## Slc66a2 Solute carrier family 66 member 2 in Rattus norvegicus

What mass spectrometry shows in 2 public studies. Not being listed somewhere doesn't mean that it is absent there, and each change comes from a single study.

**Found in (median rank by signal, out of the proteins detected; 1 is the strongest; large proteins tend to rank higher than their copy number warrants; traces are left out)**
- INS-1E cells  #5500 of 10000 (1 study)

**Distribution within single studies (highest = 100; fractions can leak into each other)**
- fractions of INS-1E cells: membranes 100, whole 38, nucleus 17

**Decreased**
- hippocampus of 8.5-month-old male rats; NHE6 knockout vs wild type: 1.4x (n=7)

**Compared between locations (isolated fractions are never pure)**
- Rattus norvegicus INS-1E cells; membrane fraction vs total lysate: 2.1x higher (n=3)